Roseoside

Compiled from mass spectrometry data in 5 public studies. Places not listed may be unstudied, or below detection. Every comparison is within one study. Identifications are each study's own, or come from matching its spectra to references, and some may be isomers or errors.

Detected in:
seedling (Brassica napus with Plasmodiophora brassicae)	1 study
mother bulb (Corydalis yanhusuo)	1 study
son bulb (Corydalis yanhusuo)	1 study
fruit (Eriobotrya japonica)	1 study
leaf (Oryza sativa)	1 study
fruit (Prunus armeniaca)	1 study

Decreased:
white-fleshed vs orange-fleshed cultivars — fruit flesh of loquat cultivars — 3.5x (n=7)